**SLC15A4 – Solute carrier family 15 member 4 in Canis lupus**

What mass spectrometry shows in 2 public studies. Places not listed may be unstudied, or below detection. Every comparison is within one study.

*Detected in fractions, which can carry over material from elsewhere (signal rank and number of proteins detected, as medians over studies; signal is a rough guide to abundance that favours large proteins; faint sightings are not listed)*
  dog uterine stromal cells, extracellular vesicles | no. 420 of 2200 (1 study)

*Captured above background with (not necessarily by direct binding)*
  claudin 10b pull-down vs GFP alone — anti-GFP pull-downs from MDCK-C7 cells expressing tagged human claudins or GFP — 5.2× (n=4)
  claudin 11 pull-down vs GFP alone — anti-GFP pull-downs from MDCK-C7 cells expressing tagged human claudins or GFP — 2.3× (n=4)
  claudin 12 pull-down vs GFP alone — anti-GFP pull-downs from MDCK-C7 cells expressing tagged human claudins or GFP — 2.9× (n=4)
  claudin 15 pull-down vs GFP alone — anti-GFP pull-downs from MDCK-C7 cells expressing tagged human claudins or GFP — 3.2× (n=4); this study has 2 more such comparisons